rpl4302 – Large ribosomal subunit protein eL43B in Schizosaccharomyces pombe

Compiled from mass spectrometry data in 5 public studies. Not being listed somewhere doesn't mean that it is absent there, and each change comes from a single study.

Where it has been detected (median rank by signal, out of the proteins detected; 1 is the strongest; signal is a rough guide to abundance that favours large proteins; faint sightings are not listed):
  cultured cells: no. 920 of 2400 (3 studies, 800 to 990)

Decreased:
  Schizosaccharomyces pombe whole-cell lysates | phosphate-free medium for 8 h vs before starvation | 2.4-fold
  Schizosaccharomyces pombe whole-cell lysates | phosphate-free medium for 12 h vs before starvation | 2.8-fold
  Schizosaccharomyces pombe whole-cell lysates | phosphate-free medium for 24 h vs before starvation | 4.5-fold

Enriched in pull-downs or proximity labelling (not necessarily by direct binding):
  anti-GFP pull-downs from fission yeast cells | Hap2-GFP pull-down vs untagged control | 2.2-fold (n=3)